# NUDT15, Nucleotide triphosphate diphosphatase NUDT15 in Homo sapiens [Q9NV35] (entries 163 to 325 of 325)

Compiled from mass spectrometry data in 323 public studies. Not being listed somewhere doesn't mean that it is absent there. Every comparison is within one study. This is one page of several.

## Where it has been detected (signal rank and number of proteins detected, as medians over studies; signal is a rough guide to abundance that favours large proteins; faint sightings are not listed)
MDA-MB-468 cells | #4600 of 8200 (2 studies, 3800 to 5500)
LS180 cells | #5400 of 11000 (1 study)
SaOS-2 cells | #4300 of 7000 (1 study)
iPSC-derived neurons | #4400 of 7400 (4 studies, 3100 to 5300)
A549 cells (Homo sapiens with Simian adenovirus Y25 with Severe acute respiratory syndrome coronavirus 2) | #4100 of 6400 (1 study)
HaCaT cells (Homo sapiens with Human alphaherpesvirus 1) | #4200 of 6600 (1 study)
pancreatic neuroendocrine neoplasm | #4400 of 7000 (1 study)
SW620 cells | #4200 of 6500 (3 studies, 2400 to 4300)
SIG-M5 cells | #4000 of 5800 (1 study)
T24 cells | #4600 of 7700 (2 studies, 3700 to 5500)
giant cell tumor of bone cells | #4400 of 7000 (1 study)
Caco-2 cells | #4400 of 6800 (3 studies, 1500 to 4700)
KG-1 cells | #4100 of 6000 (1 study)
MV4-11 cells | #4100 of 6000 (3 studies, 2300 to 5100)
Merkel cell carcinoma xenograft tumor (Homo sapiens with Mus musculus) | #5500 of 11000 (1 study)
mesangial cells | #4400 of 6800 (1 study)
lung | #5300 of 9800 (2 studies, 4700 to 5800)
embryoid bodies | #5200 of 9500 (1 study)
EBC-1 cells | #4500 of 7100 (1 study)
MAST109 cells | #5000 of 8700 (1 study)
A2780 cells | #4600 of 7300 (1 study)
SW1463 cells | #5000 of 8600 (1 study)
HUVEC | #4400 of 6500 (1 study)
induced neurons | #4800 of 7800 (2 studies, 3200 to 6400)
Flp-In 293 cells | #4700 of 7700 (1 study)
cervical squamous cell carcinoma cells | #4300 of 6300 (1 study)
293T cells | #4700 of 7600 (1 study)
MCF10A cells | #4600 of 7300 (4 studies, 2600 to 4900)
Mast97 cells | #5100 of 8700 (1 study)
NALM-6 cells | #4900 of 8100 (1 study)
NCI-H1975 cells | #4900 of 7900 (1 study)
293T cells (Homo sapiens with Severe acute respiratory syndrome coronavirus 2) | #4800 of 7600 (1 study)
medulloblastoma | #4700 of 7200 (1 study)
HFFF2 cells (Homo sapiens with Human betaherpesvirus 5) | #4600 of 6800 (1 study)
NCI-H1568 cells | #4700 of 7200 (1 study)
A673 cells | #4400 of 6300 (1 study)
colon organoids | #4900 of 7500 (1 study)
LM2 cells | #4900 of 7400 (1 study)
U-87 MG cells | #4900 of 7400 (1 study)
foreskin fibroblasts | #5400 of 9000 (1 study)
T-ALL cells | #5000 of 7500 (1 study)
bone marrow mesenchymal stem cells | #4900 of 7100 (1 study)
HMC3 cells | #5200 of 8200 (1 study)
leukemic stem/progenitor cells | #5200 of 7800 (1 study)
HMy2.C1R cells | #5200 of 7700 (1 study)
D283 Med cells | #5800 of 9600 (1 study)
SU.86.86 cells | #5300 of 7900 (1 study)
A-498 cells | #5100 of 7400 (1 study)
KBM-7 cells | #5200 of 7500 (1 study)
TT cells | #5400 of 8100 (1 study)
HEK293 Flp-In cells | #5500 of 8400 (1 study)
PC-3 cells | #5500 of 8300 (2 studies, 4900 to 6100)
colorectal tumor | #6100 of 10000 (1 study)
KYSE-270 cells | #5700 of 8300 (1 study)
head and neck squamous cell carcinoma tumor | #6200 of 9200 (1 study)

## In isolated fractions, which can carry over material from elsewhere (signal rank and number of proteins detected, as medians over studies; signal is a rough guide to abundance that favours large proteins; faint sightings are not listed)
SW480 cells, culture medium | #1400 of 5100 (1 study)

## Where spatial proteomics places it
cytosol | Flp-In 293 cells, U2OS cells, HEK293 cells, SGBS adipocytes, SGBS preadipocytes, iNeurons, CFBE41o- cells

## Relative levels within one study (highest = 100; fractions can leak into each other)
autonomic ganglia cancer cell lines 100, large intestine cancer cell lines 85, haematopoietic and lymphoid cancer cell lines 74, skin cancer cell lines 71, down to prostate cancer cell lines 32
CAL-51 cells 100, HCC38 cells 58, BT-20 cells 54, HCC1143 cells 52, down to MDA-MB-157 cells 27
RKO cells 100, induced pluripotent stem cells 31, HT-29 cells 23
embryonic stem cells 100, embryoid bodies 62, foreskin fibroblasts 50
U-937 cells 100, ML-2 cells 83, HL-60 cells 75, RS4;11 cells 69, down to MM6 cells 19
PLC/PRF/5 cells 100, HuH-1 cells 78, Huh7 cells 58, HuH-6 cells 57, down to SNU-387 cells 13
BLM cells 100, SK-MEL-147 cells 91, SK-MEL-2 cells 70, MCF7 cells 68, down to NCI-H1975 cells 32
SW1990 cells 100, PANC-1 cells 67, Panc 10.05 cells 62, HPAC cells 61, down to AsPC-1 cells 20
PLC/PRF/5 cells 100, HuH-1 cells 78, Huh7 cells 58, Huh-6 cells 57, down to SNU-387 cells 13
NOMO-1 cells 100, MOLM-16 cells 53, K562 cells 36

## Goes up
primary B cells isolated from human peripheral blood and cultured; EBV infection (4 days) vs uninfected: 2.6x (n=3)
primary B cells isolated from human peripheral blood and cultured; EBV infection (7 days) vs uninfected: 2.5x (n=3)
primary B cells isolated from human peripheral blood and cultured; EBV infection (14 days) vs uninfected: 2.5x (n=3)
primary B cells isolated from human peripheral blood and cultured; EBV infection (28 days) vs uninfected: 2.3x (n=3)
human Calu-3 cells; SARS-CoV-2 infection (24 h) vs mock: 2.4x (n=3)
human HEK293 Flp-In T-REx cells with tetracycline-induced KRAS-APEX2 fusion; KRAS G12D vs wild-type KRAS expression: 1.6x (n=3)
human Flp-In T-REx HEK293 cells inducibly expressing V5-FLAG-tagged GCase or empty vector; E326K GCase overexpression vs empty vector: 1.4x (n=2)
human Flp-In T-REx HEK293 cells inducibly expressing V5-FLAG-tagged GCase or empty vector; L444P GCase overexpression vs empty vector: 1.4x (n=2)
human HEK293T cells; chronic heat stress 39 °C for 4 days vs 37 °C, Hsp90α knockout: 1.9x (n=3)
human induced pluripotent stem cells 201B7 vs human dermal fibroblasts HDF1388 in culture; iPSC 201B7 vs parental dermal fibroblasts: 3x (n=3)
human NGN3-inducible iPSC-derived neurons (NGN3m line) differentiated in culture; day 1 vs day 0 of doxycycline-induced NGN3 differentiation: 1.8x (n=3)
human NGN3-inducible iPSC-derived neurons (NGN3m line) differentiated in culture; day 3 vs day 0 of doxycycline-induced NGN3 differentiation: 2.3x (n=3)
human K029A melanoma cells; chronic BRAF-inhibitor resistant vs parental, both DMSO-treated: 1.3x (n=3)
human K562 chronic myeloid leukemia cells and their imatinib-resistant derivative ImR; imatinib-resistant ImR vs parental K562, both drug-free: 1.8x (n=4)
IL-2 expanded human MAIT cells isolated from blood and cultured; stimulation (anti-CD3/CD28, IL-12, IL-18, 18 h) vs IL-2 only: 1.5x (n=4)
human MDA-MB-231 breast cancer cells; actinomycin D (18 h) vs untreated: 1.6x (n=5)
human MM.1S multiple myeloma cells; E14 (1 µM, 18 h) vs DMSO: 2.3x (n=4)
human induced pluripotent stem cell-derived retinal pigment epithelium monolayers; 48 h after enzymatic dissociation vs undissociated monolayer: 1.8x (n=3)
human RPE1 cells arrested in G1 with palbociclib; palbociclib alone (enlarged) vs palbociclib plus Torin1 for 6 days: 2x (n=3)
human RPE1 cells arrested in G1 with palbociclib; enlarged cells vs contact-inhibited cells, both in palbociclib for 6 days: 1.9x (n=3)
human SK-N-BE2 neuroblastoma cells expressing Cas9; MPP8 knockout vs non-targeting control: 1.6x (n=3)
human SKOV3-IP1 ovarian cancer cells; 500 nM decitabine vs untreated: 1.8x (n=3)
human pluripotent stem cells differentiating into cerebral organoids; 4 days vs 0 min of differentiation: 1.4x (n=4)
human pluripotent stem cells differentiating into cerebral organoids; 8 days vs 0 min of differentiation: 1.3x (n=4)

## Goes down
human 22Rv1 prostate cancer cells vs human RWPE-1 benign prostate epithelial cells; 22Rv1 prostate cancer cells vs benign RWPE-1 cells, both in MEM: 2.4x (n=3)
human A1847 ovarian cancer cells; dBET6-resistant vs parental: 2.9x (n=4)
human A1847 ovarian cancer cells; thalidomide-degrader-resistant vs parental: 1.7x (n=4)
human BT474 breast cancer cells; 20 µM E2 vs untreated: 2.4x (n=4)
10-week cortical organoids differentiated from human induced pluripotent stem cells vs human induced pluripotent stem cells (UCLiOO017-A-1 line); cortical organoids (IDMA medium) vs undifferentiated iPSCs: 3.1x (n=3)
10-week cortical organoids differentiated from human induced pluripotent stem cells vs human induced pluripotent stem cells (UCLiOO017-A-1 line); cortical organoids (BrainPhys medium) vs undifferentiated iPSCs: 5x (n=3)
human neural stem cells differentiated in culture for 14 days vs human neural stem cells in culture; 14 days of differentiation (PBS) vs undifferentiated: 1.6x (n=3)
embryoid bodies differentiated from human HS980 embryonic stem cells vs human HS980 embryonic stem cells; embryoid body differentiation vs undifferentiated stem cells: 1.6x (n=3)
human GSC456 glioblastoma stem cells; YRDC knockdown vs control knockdown, both in high threonine medium: 1.6x (n=4)
human HCC827 lung adenocarcinoma cells; gefitinib-resistant HCC827/GR vs parental HCC827: 1.5x (n=3)
human HEK293 cells grown on galactose medium; HA-tagged Orf9b expression vs mock, in TOM70 knockdown cells: quantified only in KD mock (n=4)
human HEK293T cells; TIMMDC1 knockout vs wild type: 1.6x (n=3)
CD34-positive hematopoietic stem cells from mobilized peripheral blood of healthy donors, expanded in vitro; 14 days on 3D PDMS scaffolds vs day 0: 1.7x (n=4)
human induced pluripotent stem cells undergoing hepatogenic differentiation; day 12 of hepatogenic differentiation vs day 0 undifferentiated: 2.9x (n=4)
human induced pluripotent stem cells undergoing hepatogenic differentiation; day 12 of HC3X differentiation vs day 0 undifferentiated: 3.3x (n=4)
human induced pluripotent stem cells undergoing hepatogenic differentiation; day 20 of HC3X differentiation vs day 0 undifferentiated: 4.2x (n=4)
NP-40-soluble fraction of human IMR90 lung fibroblasts; replicative senescent vs proliferative: 2x (n=4)
NP-40-soluble fraction of human IMR90 lung fibroblasts; replicative senescent vs proliferative, both ATP-supplemented: 1.7x (n=4)
proliferative early-passage human IMR90 lung fibroblasts; Inflachromene (5 days) vs untreated: 1.7x (n=3)
proliferative early-passage human IMR90 lung fibroblasts; serum starvation (0.01% FBS, 1 day) vs complete medium: 1.5x (n=3)
human hiPSC-derived Ngn2-induced neurons vs human hiPSCs; Ngn2-induced neurons (18 days) vs hiPSCs: 2.3x (n=2)
H9 human embryonic stem cells differentiating into induced neurons by NGN2 induction; day 8 vs day 0 of neuronal differentiation: 1.5x (n=2)
H9 human embryonic stem cells differentiating into induced neurons by NGN2 induction; day 10 vs day 0 of neuronal differentiation: 1.8x (n=2)
H9 human embryonic stem cells differentiating into induced neurons by NGN2 induction; day 12 vs day 0 of neuronal differentiation: 1.4x (n=2)
human iPSC-derived cells carrying doxycycline-inducible NGN2, cultured feeder-free; day 7 of neuronal induction vs undifferentiated iPSCs: 2x (n=3)
human iPSC-derived cells carrying doxycycline-inducible NGN2, cultured feeder-free; day 14 of neuronal induction vs undifferentiated iPSCs: 1.8x (n=3)
human iPSC-derived cardiomyocytes; day 60 vs day 5 of maturation, cTnC D65A mutant: 5.3x (n=3)
human induced pluripotent stem cells differentiated into keratinocytes in culture; day 17 of differentiation vs day 0: 1.5x (n=5)
human NGN3-inducible iPSC-derived neurons (NGN3m line) differentiated in culture; day 5 vs day 0 of doxycycline-induced NGN3 differentiation: 1.7x (n=3)
human NGN3-inducible iPSC-derived neurons (NGN3m line) differentiated in culture; day 5 vs day 3 of doxycycline-induced NGN3 differentiation: 4.5x (n=3)
human Ff-I01 iPSCs differentiated into hepatocyte-like cells in 2D culture; day 7 of differentiation vs day 0 iPSCs: 1.6x (n=3)
human Ff-I01 iPSCs differentiated into hepatocyte-like cells in 2D culture; day 9 of differentiation vs day 0 iPSCs: 2x (n=3)
human Ff-I01 iPSCs differentiated into hepatocyte-like cells in 2D culture; day 11 of differentiation vs day 0 iPSCs: 3.2x (n=3)
human Ff-I01 iPSCs differentiated into hepatocyte-like cells in 2D culture; day 13 of differentiation vs day 0 iPSCs: 5.5x (n=3); this study has 2 more such comparisons
immortalized human KM155C25 skeletal muscle satellite cells; differentiation day 2 (48 h) vs proliferating myoblasts (day -1): 1.3x (n=3)
immortalized human KM155C25 skeletal muscle satellite cells; differentiation day 3 (72 h) vs proliferating myoblasts (day -1): 1.4x (n=3)
immortalized human KM155C25 skeletal muscle satellite cells; differentiation day 4 (96 h) vs proliferating myoblasts (day -1): 1.5x (n=3)
human MCF10A cells; TGF-β1 (10 days) vs untreated: 1.3x (n=2)
human MCF-7 breast cancer cells FACS-sorted from 3D spheroids; co-culture with neural progenitor cells vs spheroids alone: 1.6x (n=4)
human MCF7 breast cancer cells; long-term estrogen-deprived (LTED) cells in their own estrogen-free medium vs parental cells in normal medium: 1.7x (n=3)
human MCF7 breast cancer cells; long-term estrogen deprivation vs parental regular medium: 1.5x (n=3)
human MIA PaCa-2 pancreatic cancer cells; JPH203 vs untreated: 1.3x (n=3)
human OMM2.5 uveal melanoma cells expressing Cas9 with a doxycycline-inducible CDS2 sgRNA; doxycycline-induced CDS2 knockout vs DMSO vehicle: 1.5x (n=3)
pancreatic cells differentiated in vitro from human embryonic stem cell line HUES8; day 59 duct-like organoids vs day 13 pancreatic progenitors: 1.5x (n=3)
human PaTu-8902 pancreatic cancer cells; 5 uM brequinar (24 h) vs DMSO: 1.3x (n=3)
human PaTu-8902 pancreatic cancer cells; 500 nM brequinar (7 days) vs DMSO: 1.6x (n=3)
human PC3 prostate cancer cells vs human RWPE-1 benign prostate epithelial cells; PC3 prostate cancer cells vs benign RWPE-1 cells, both in MEM: 1.6x (n=3)
human ReNcell neural stem cells differentiated into neurons; day 3 vs day 0 of neuronal induction, 2D culture: 1.5x (n=2)
human ReNcell neural stem cells differentiated into neurons; day 8 vs day 0 of neuronal induction, 2D culture: 1.7x (n=2)
human ReNcell neural stem cells differentiated into neurons; day 18 vs day 0 of neuronal induction, 2D culture: 2x (n=2)
human RH-1 Ewing sarcoma cells with doxycycline-inducible EWSR1-FLI1 shRNA; doxycycline-induced EWSR1-FLI1 knockdown vs untreated: 1.6x (n=3)
in vitro differentiated human SGBS adipocytes; 10 µM TBBPA vs DMSO (8 days): 1.5x (n=4)
human SH-SY5Y neuroblastoma cells; retinoic acid (7 days) vs vehicle: quantified only in vehicle 7 d (n=3)
human SK-MEL-2 melanoma cells; CDS2 knockout vs control sgRNA: 1.7x (n=4)
human TC-32 Ewing sarcoma cells with doxycycline-inducible EWSR1-FLI1 shRNA; doxycycline-induced EWSR1-FLI1 knockdown vs untreated: 1.6x (n=3)
human naive pluripotent stem cells differentiated in 2D culture toward trophectoderm; 2% DMSO vs N2B27 medium without DMSO: 3x
human U1 promonocytic cells latently infected with HIV-1; DON plus prostratin vs untreated: 1.3x (n=3)
culture supernatant of human U937 cells; TNF plus Smac mimetic plus IDN-6556 (3 h) vs untreated: 3.4x (n=4)
human UM-Chor1 chordoma cells expressing Cas9; TBXT-inhibiting DARPin D4 vs control DARPin E3_5, both with non-targeting sgRNA: 1.8x (n=3)
human UM-Chor1 chordoma cells expressing Cas9; TBXT-inhibiting DARPin D4 vs control DARPin E3_5, both with IGFBP3 knockout: 1.8x (n=3)

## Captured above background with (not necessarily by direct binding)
engineered vascular tissues (fibrin-based 3D hydrogels) from primary human aortic smooth muscle cells, deglycosylated; guanidine-extracted ECM-enriched fraction vs tissue lysis buffer soluble fraction: 26x (n=7)
APEX2 proximity-labelling streptavidin pull-downs from human HEK293 Flp-In T-REx cells; APEX2-ULK1 vs APEX2 alone, both with non-targeting siRNA: 3.3x (n=3)
APEX2 proximity-labelling streptavidin pull-downs from human HEK293 Flp-In T-REx cells; APEX2-ULK1 vs APEX2 alone, both with FIP200 siRNA: 3.8x (n=3)
anti-His pull-downs from human HEK293T Flp-In T-REx cells after DSP cross-linking and digitonin lysis; AFG3L2 E408Q-His pull-down vs cells without His-tagged bait: 3.6x (n=4)
APEX2 proximity-labelling streptavidin pull-downs from human U2OS Flp-In T-REx cells expressing mitochondria-anchored FRB-FIS1; APEX2-ULK1 wild type vs APEX2 alone, both tethered to mitochondria: quantified only in ULK1 wild-type (n=3)

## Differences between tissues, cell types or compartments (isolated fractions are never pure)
Homo sapiens CD4+ T cells; nucleus vs cytosol, resting cells: 4.4x lower (n=3)
Homo sapiens CD4+ T cells; membrane/organelle fraction vs cytosol, resting cells: 3.5x lower (n=3)
Homo sapiens; foreskin fibroblasts vs H9 embryonic stem cells: 1.3x lower (n=3)
Homo sapiens; foreskin fibroblasts vs HS980 embryonic stem cells: 2x lower (n=3)
Homo sapiens; hSYN1::dTomato+ neurons vs SOX2::EGFP+ progenitors at day 40: 1.9x lower (n=3)
Homo sapiens; RKO cells vs iPSCs: 3.2x higher (n=3)

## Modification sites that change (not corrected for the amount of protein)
S79 and/or S83 phosphorylation (Q9NV35): human PANC-1 pancreatic carcinoma cells; vvDD-IL2 vaccinia virus infection vs mock: 2.3x higher (n=4)